## Interferon induced protein with tetratricpeptide repeats 1B like 1 (Ifit1bl1) in Mus musculus

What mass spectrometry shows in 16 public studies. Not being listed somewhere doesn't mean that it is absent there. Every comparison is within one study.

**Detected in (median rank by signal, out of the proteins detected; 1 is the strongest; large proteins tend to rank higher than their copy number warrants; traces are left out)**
intestinal crypts; #650 of 4100 (1 study)
small intestine; #1600 of 5200 (1 study)
bone marrow-derived macrophages; #1800 of 6400 (2 studies, 1500 to 2100)
intestinal epithelial cells; #2300 of 7300 (1 study)
large intestine; #2500 of 7300 (1 study)
small intestine epithelium; #2700 of 4900 (1 study)
colon; #2800 of 5000 (2 studies, 1100 to 4400)
kidney glomerulus; #3700 of 8800 (1 study)
CD8+ T cells; #4400 of 6800 (2 studies)
CD4+ T cells; #4600 of 7200 (2 studies)

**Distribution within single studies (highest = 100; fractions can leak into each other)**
small intestine 100, large intestine 66

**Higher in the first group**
LPS (10 ng/ml, 24 h) vs untreated — bone marrow-derived macrophages differentiated in vitro with M-CSF from C57BL/6J mice — 6.5x (n=4)
Ant2 knockout vs wild type — CD8 T cells from spleen of mice — quantified only in Ant2 knockout (n=5)
4 weeks vs 1 week of age — kidney of C57BL/6J mice — 2.3x (n=10)

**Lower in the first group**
LPS plus dexamethasone vs LPS alone (24 h) — bone marrow-derived macrophages differentiated in vitro with M-CSF from C57BL/6J mice — 2.5x (n=4)
CD3/CD28 stimulation for 48 h vs not stimulated, Foxk1 knockout — CD8+ T cells from wild-type mice — quantified only in KO unstimulated (n=4)
DSS-induced colitis vs healthy control — colon of adult C57BL/6 mice — 1.5x (n=2)
postnatal day 21 vs day 15 — oocytes isolated from mouse ovaries — quantified only in P15 (n=6)